APZ42_019058 Putative Stress-induced-phosphoprotein 1, Daphnia magna [A0A0P5ZMJ9]

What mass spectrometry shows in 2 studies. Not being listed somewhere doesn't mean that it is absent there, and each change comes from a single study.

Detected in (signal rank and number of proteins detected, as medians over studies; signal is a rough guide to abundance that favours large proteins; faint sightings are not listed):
whole body; no. 560 of 4400 (1 study)
gut; no. 620 of 5000 (1 study)
whole organism; no. 600 of 2300 (1 study)